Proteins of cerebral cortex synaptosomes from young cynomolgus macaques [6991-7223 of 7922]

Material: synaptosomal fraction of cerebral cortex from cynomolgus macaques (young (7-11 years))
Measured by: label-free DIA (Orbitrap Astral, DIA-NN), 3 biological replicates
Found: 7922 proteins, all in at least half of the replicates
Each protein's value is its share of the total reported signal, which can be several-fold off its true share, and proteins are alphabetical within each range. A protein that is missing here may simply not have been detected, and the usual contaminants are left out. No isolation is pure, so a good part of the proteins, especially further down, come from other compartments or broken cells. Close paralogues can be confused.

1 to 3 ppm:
symbol	accession	description
A0A2K5TQR1	A0A2K5TQR1	Protein FAM133B
A0A2K5TTF7	A0A2K5TTF7	Negative elongation factor complex member B
A0A2K5U291	A0A2K5U291	Protein kinase domain-containing protein
A0A2K5U8B6	A0A2K5U8B6	BTB domain-containing protein
A0A2K5UVD2	A0A2K5UVD2	UDP-N-acetylhexosamine pyrophosphorylase-like protein 1
A0A2K5UYR4	A0A2K5UYR4	Ras GTPase-activating protein 4
A0A2K5VAJ2	A0A2K5VAJ2	Ig-like domain-containing protein
A0A2K5VSH4	A0A2K5VSH4	ADP ribosylation factor like GTPase 4C
A0A2K5WCN3	A0A2K5WCN3	SH3 domain-containing protein
A0A2K5WRA3	A0A2K5WRA3	Transmembrane protein 214
A0A2K5X4I8	A0A2K5X4I8	Pancreatic progenitor cell differentiation and proliferation factor
A0A7N9CEJ9	A0A7N9CEJ9	FH2 domain-containing protein
A0A7N9CW72	A0A7N9CW72	Protein kinase domain-containing protein
A0A7N9CY62	A0A7N9CY62	Dol-P-Glc:Glc(2)Man(9)GlcNAc(2)-PP-Dol alpha-1,2-glucosyltransferase
A0A7N9D1L8	A0A7N9D1L8	Neurexophilin 4
A0A7N9DFU5	A0A7N9DFU5	U4/U6.U5 small nuclear ribonucleoprotein 27 kDa protein
A0A7N9IBF1	A0A7N9IBF1	Ig-like domain-containing protein
A0A7N9IES1	A0A7N9IES1	Ig-like domain-containing protein
AAAS	A0A7N9D980	Aladin WD repeat nucleoporin
ADAL	A0A2K5UKK6	Adenosine deaminase like
AHDC1	A0A2K5UC45	AT-hook DNA binding motif containing 1
AJAP1	A0A7N9DBQ0	Adherens junctions associated protein 1
AKAP8L	A0A2K5VSJ8	A-kinase anchoring protein 8 like
ALDH3A1	A0A2K5VDK6	Aldehyde dehydrogenase
ALOX5AP	Q2PG08	Arachidonate 5-lipoxygenase-activating protein
ANAPC10	A0A2K5U8L7	Anaphase-promoting complex subunit 10
ANAPC5	A0A2K5U3D1	Anaphase-promoting complex subunit 5
ANO5	A0A2K5U7C3	Anoctamin
ANPEP	A0A2K5UVR9	Aminopeptidase N
AP5Z1	A0A2K5V2P3	Adaptor related protein complex 5 subunit zeta 1
ARHGAP4	A0A2K5WPA5	Rho GTPase activating protein 4
ARID5B	A0A2K5W2A4	AT-rich interactive domain-containing protein 5B
ATF6B	A0A2K5U5E1	Activating transcription factor 6 beta
ATRX	A0A2K5V0D5	Transcriptional regulator ATRX
B3GALT2	A0A2K5UPM5	Hexosyltransferase
BNIP3L	Q4R5C1	BCL2 interacting protein 3 like
BOD1L1	A0A2K5W441	Biorientation of chromosomes in cell division 1 like 1
BRD3	A0A7N9CFS1	Bromodomain containing 3
BTBD1	A0A2K5WB36	BTB domain containing 2
C1QC	G7NVT9	Complement C1q C chain
CA1	A0A2K5UCT8	Carbonic anhydrase
CABLES2	A0A2K5UGR7	Cdk5 and Abl enzyme substrate 2
CANT1	G7PT20	Calcium activated nucleotidase 1
CCDC117	A0A7N9CSG9	Coiled-coil domain containing 117
CDC40	A0A2K5TZ53	Cell division cycle 40
CDK7	A0A2K5TTM9	Cyclin-dependent kinase 7
CEP131	A0A2K5VXY7	Centrosomal protein 131
CEP57	A0A2K5WBP1	Centrosomal protein 57
CFAP97	A0A2K5UDP0	Cilia- and flagella-associated protein 97
CIB1	A0A7N9CB84	Calcium and integrin-binding protein 1
CLCN2	G7NYZ6	Chloride channel protein 2
CLP1	Q4R7R3	Polyribonucleotide 5'-hydroxyl-kinase Clp1
CLPTM1L	A0A2K5WYA7	Lipid scramblase CLPTM1L
CPVL	A0A7N9D911	Carboxypeptidase
CRADD	A0A2K5VIZ6	CASP2 and RIPK1 domain containing adaptor with death domain
CRB2	A0A2K5VZD2	Crumbs cell polarity complex component 2
CST6	G7PPF9	Cystatin E/M
CTDSP1	A0A2K5V4Z0	protein-serine/threonine phosphatase
CTNNBL1	A0A7N9DAJ3	Catenin beta like 1
CYP7B1	A0A2K5UFH6	Cytochrome P450 family 7 subfamily B member 1
DCAF1	A0A2K5X6B6	DDB1 and CUL4 associated factor 1
DCBLD2	A0A2K5VUZ0	Discoidin, CUB and LCCL domain containing 2
DCP2	A0A7N9D3C0	Decapping mRNA 2
DDX24	A0A2K5U1D1	ATP-dependent RNA helicase
DDX50	A0A2K5VK31	RNA helicase
DENND6A	A0A2K5VAS5	DENN domain containing 6A
DERL2	G7PTB3	Derlin
DHRS7B	A0A2K5UL93	Dehydrogenase/reductase SDR family member 7B
DIS3	A0A2K5UKV5	DIS3 homolog, exosome endoribonuclease and 3'-5' exoribonuclease
DZANK1	Q9GKS9	Double zinc ribbon and ankyrin repeat-containing protein 1
EEIG2	G8F4J1	EEIG family member 2
EFEMP2	G7PPG9	EGF containing fibulin extracellular matrix protein 2
EID2	A0A7N9DI30	EP300 interacting inhibitor of differentiation 2
EMSY	A0A2K5VWT6	EMSY transcriptional repressor, BRCA2 interacting
ENTPD4	A0A2K5WJS7	Ectonucleoside triphosphate diphosphohydrolase 4
ENTPD5	G7PAT9	nucleoside diphosphate phosphatase
ERGIC2	Q4R5C3	Endoplasmic reticulum-Golgi intermediate compartment protein 2
ETNK1	A0A7N9C9N5	ethanolamine kinase
FAM193A	A0A2K5VTY1	Family with sequence similarity 193 member A
FAT4	A0A2K5X9C2	FAT atypical cadherin 4
FBXO4	A0A2K5VGJ8	F-box protein 4
FIP1L1	A0A2K5W211	Pre-mRNA 3'-end-processing factor FIP1
FRMD3	A0A2K5VZC0	FERM domain containing 3
FURIN	G7P9G7	furin
FYTTD1	A0A2K5V7T3	UAP56-interacting factor
FZD3	G7PCZ7	Frizzled class receptor 3
GALNT1	G7PWN3	Polypeptide N-acetylgalactosaminyltransferase
GARRE1	Q4R3A1	Granule associated Rac and RHOG effector 1
GC	G7P5M3	Vitamin D-binding protein
GIMAP8	G7P201	GTPase, IMAP family member 8
GNE	G7PRX6	Glucosamine (UDP-N-acetyl)-2-epimerase/N-acetylmannosamine kinase
GNG4	A0A7N9DFM6	Guanine nucleotide-binding protein subunit gamma
GNPNAT1	A0A7N9CA22	Glucosamine 6-phosphate N-acetyltransferase
GSDMD	A0A2K5TZT3	Gasdermin D
GULP1	A0A7N9CS88	GULP PTB domain containing engulfment adaptor 1
H1-5	A0A2K5UCF7	H1.5 linker histone, cluster member
HCK	Q95M30	Tyrosine-protein kinase HCK
HHIP	A0A2K5WE79	Hedgehog interacting protein
HMBS	G7PP48	hydroxymethylbilane synthase
HSD11B1L	Q6Q7D2	Hydroxysteroid 11-beta-dehydrogenase 1-like protein
IFFO1	A0A2K5VS18	Intermediate filament family orphan 1
IFI6	A0A2K5WHS2	Interferon alpha inducible protein 6
IFNGR1	A0A7N9DAU2	Interferon gamma receptor 1
IFT172	G7PLW7	Intraflagellar transport 172
IFT56	Q4R7Z9	Intraflagellar transport protein 56
IRAK4	A0A2K5V3Y9	Interleukin-1 receptor-associated kinase 4
JAK2	A0A7N9IG35	Tyrosine-protein kinase
KCNS2	A0A2K5UQH5	Potassium voltage-gated channel modifier subfamily S member 2
KCNT2	A0A2K5USL3	Potassium sodium-activated channel subfamily T member 2
KIF1C	A0A2K5WN76	Kinesin family member 1C
LARP1B	A0A2K5TYG9	La ribonucleoprotein 1B
LRP12	Q9BE74	Low-density lipoprotein receptor-related protein 12
LRP6	A0A2K5VCG3	Low-density lipoprotein receptor-related protein
LRRC55	G7PQ46	Leucine rich repeat containing 55
LRRC58	A0A2K5W9Z2	Leucine rich repeat containing 58
LRRN2	A0A2K5UEM0	Leucine rich repeat neuronal 2
LSM11	A0A2K5TS17	LSM11, U7 small nuclear RNA associated
MAD2L1BP	A0A2K5WPN2	MAD2L1 binding protein
MAN1A1	A0A2K5WX40	alpha-1,2-Mannosidase
MAPKAPK2	A0A2K5W9A9	MAPK activated protein kinase 2
MED16	A0A2K5TZ71	Mediator of RNA polymerase II transcription subunit 16
MED8	A0A2K5W9V0	Mediator of RNA polymerase II transcription subunit 8
MFSD4B	A0A2K5WVW1	Major facilitator superfamily domain containing 4B
MGAT1	A0A7N9I9K7	Alpha-1,3-mannosyl-glycoprotein 2-beta-N-acetylglucosaminyltransferase
MICALL2	A0A2K5UWF3	MICAL like 2
MIEF2	A0A2K5WZ95	Mitochondrial elongation factor 2
MKLN1	A0A7N9D3C4	Muskelin 1
MKNK1	A0A2K5UKT7	MAP kinase-interacting serine/threonine-protein kinase 1
MNDA	Q8SPH9	Myeloid cell nuclear differentiation antigen
MORC3	A0A2K5W0D2	MORC family CW-type zinc finger 3
MTA2	A0A2K5VWI4	Metastasis associated 1 family member 2
MTERF1	A0A2K5WP04	Mitochondrial transcription termination factor 1
MTHFD2	A0A2K5VQG5	methenyltetrahydrofolate cyclohydrolase
MTRF1L	A0A2K5WXR5	Mitochondrial translation release factor 1 like
NADSYN1	Q4R5Y2	Glutamine-dependent NAD(+) synthetase
NANP	A0A2K5W319	N-acetylneuraminic acid phosphatase
NELFE	A0A7N9CPD6	Negative elongation factor E
NFIB	A0A2K5W5D7	Nuclear factor 1
NMI	G7PKK4	N-myc and STAT interactor
NPL	A0A2K5WFI8	N-acetylneuraminate lyase
NXN	A0A2K5WUB6	Nucleoredoxin
NXPH2	A0A2K5X3I2	Neurexophilin
OAS2	A0A2K5UA31	2'-5' oligoadenylate synthase
OAS3	A0A2K5X4R6	2'-5' oligoadenylate synthase
ORAI2	A0A7N9D3I6	ORAI calcium release-activated calcium modulator 2
P2RX5	A0A2K5WKB2	P2X purinoceptor
PACC1	G7NUL9	Proton-activated chloride channel
PARP10	A0A2K5VQE6	Poly [ADP-ribose] polymerase
PARP9	A0A2K5US48	Poly(ADP-ribose) polymerase family member 9
PCID2	A0A2K5WE74	PCI domain-containing protein 2
PCMTD1	A0A2K5UCP9	Protein-L-isoaspartate O-methyltransferase domain-containing protein 1
PEX11G	A0A2K5V4Z3	Peroxisomal biogenesis factor 11 gamma
PEX12	A0A2K5X4M1	Peroxisome assembly protein 12
PFKFB3	A0A2K5V967	6-phosphofructo-2-kinase/fructose-2,6-biphosphatase 3
PLBD1	A0A2K5WJA1	Phospholipase B-like
PLCG2	A0A7N9I9Q2	1-phosphatidylinositol 4,5-bisphosphate phosphodiesterase gamma
PLEKHM3	A0A7N9CZE1	Pleckstrin homology domain containing M3
PLRG1	A0A2K5TWH6	Pleiotropic regulator 1
PMVK	A0A7N9CDI3	Phosphomevalonate kinase
POLR1G	G7PXW9	RNA polymerase I subunit G
PON3	G7P1C3	Paraoxonase
PPIL2	A0A7N9D5C2	RING-type E3 ubiquitin transferase
PPIL4	A0A2K5V405	Peptidyl-prolyl cis-trans isomerase
PPP4R3A	A0A2K5UC63	SMEK homolog 1
PRPF40A	A0A2K5WNJ0	Pre-mRNA processing factor 40 homolog A
RAB11FIP4	A0A2K5U376	RAB11 family interacting protein 4
RASD2	A0A7N9D4A8	RASD family member 2
RASGRP3	A0A2K5VT05	RAS guanyl releasing protein 3
RBM15	A0A2K5UN70	RNA binding motif protein 15
RC3H1	A0A2K5VAS7	RING-type E3 ubiquitin transferase
RGMB	A0A2K5TY93	Repulsive guidance molecule BMP co-receptor b
RNF115	A0A2K5W0C5	RING-type E3 ubiquitin transferase
RNF24	G7PGW0	Ring finger protein 24
RTL10	A0A7N9D3A1	Retrotransposon Gag like 10
SAP130	A0A2K5U1X4	Sin3A associated protein 130
SBSPON	A0A7N9IC21	Somatomedin B and thrombospondin type 1 domain containing
SEC22A	Q4R866	Vesicle-trafficking protein SEC22a
SELENOH	Q4R5Y4	Selenoprotein H
SFXN2	A0A2K5VRW5	Sidoreflexin
SGPL1	A0A2K5X9C8	sphinganine-1-phosphate aldolase
SLC22A8	Q4W8A2	Organic anion transporter 3
SLC4A7	A0A2K5UAN1	Anion exchange protein
SMAD2	G7PWR4	Mothers against decapentaplegic homolog
SPRED3	A0A2K5UX03	Sprouty related EVH1 domain containing 3
ST14	A0A2K5V642	Suppressor of tumorigenicity 14 protein homolog
ST3GAL5	A0A2K5VGK2	Lactosylceramide alpha-2,3-sialyltransferase
STBD1	A0A7N9CU33	Starch binding domain 1
STIMATE	A0A2K5VLK8	STIM activating enhancer
STOML1	G7P931	Stomatin like 1
STS	A0A2K5WB19	Steroid sulfatase
SULT1A1	P52846	Sulfotransferase 1A1
SUSD2	A0A2K5UEM5	Sushi domain containing 2
SYK	A0A2K5V796	Tyrosine-protein kinase
SYNJ2	A0A2K5TRN6	phosphoinositide 5-phosphatase
TAPBPL	A0A2K5X5N6	TAP binding protein like
TBC1D20	A0A2K5UFM3	TBC1 domain family member 20
TEFM	G7PU07	Transcription elongation factor, mitochondrial
TFEB	A0A7N9CGM1	Transcription factor EB
THG1L	A0A2K5VWY9	tRNA(His) guanylyltransferase
TMCC3	A0A2K5U6U3	Transmembrane and coiled-coil domain family 3
TMEM117	A0A2K5WIW2	Transmembrane protein 117
TMEM67	A0A2K5W653	Transmembrane protein 67
TMEM74B	G7PGR5	Transmembrane protein 74B
TMEM87B	A0A2K5UAJ6	Transmembrane protein 87B
TMEM8B	A0A2K5TXX2	Transmembrane protein 8B
TMTC1	A0A2K5V7E7	dolichyl-phosphate-mannose--protein mannosyltransferase
TNRC6C	A0A2K5VJ97	Trinucleotide repeat containing adaptor 6C
TOP1	A0A2K5W1H4	DNA topoisomerase I
TOR3A	A0A2K5WW44	Torsin family 3 member A
TRA2B	A0A2K5W1G3	Transformer 2 beta homolog
TRIM33	A0A2K5WVN4	Tripartite motif containing 33
TRMT2B	A0A2K5VUK7	tRNA (uracil(54)-C(5))-methyltransferase
TTC17	A0A2K5WQ80	Tetratricopeptide repeat domain 17
TTC28	A0A2K5WCF1	Tetratricopeptide repeat domain 28
TTI2	A0A2K5X221	TELO2 interacting protein 2
TUT7	A0A2K5U9I5	RNA uridylyltransferase
TYK2	A0A2K5VPR0	Tyrosine-protein kinase
UBAC2	Q4R910	Ubiquitin-associated domain-containing protein 2
UBE2L6	A0A7N9DDL7	Ubiquitin conjugating enzyme E2 L6
USP30	G7PI60	Ubiquitin carboxyl-terminal hydrolase
UXT	G7Q2L7	Ubiquitously expressed prefoldin like chaperone
VANGL2	A0A2K5TQ83	Vang-like protein
WAC	A0A2K5TXN1	WW domain containing adaptor with coiled-coil
WDR12	I7GK27	Ribosome biogenesis protein WDR12
WDR19	A0A2K5U8I4	WD repeat domain 19
WDR55	A0A2K5U921	WD repeat-containing protein 55
YTHDC2	A0A7N9D2K9	YTH domain containing 2
YY1	A0A2K5TR09	YY1 transcription factor
ZHX3	A0A2K5WN16	Zinc fingers and homeoboxes 3
ZMIZ1	A0A2K5VKC7	Zinc finger MIZ-type containing 1
ZMYND11	G7PE31	Zinc finger MYND-type containing 11
ZNF830	A0A2K5UJV5	Zinc finger protein 830
ZNFX1	A0A2K5TS86	Zinc finger NFX1-type containing 1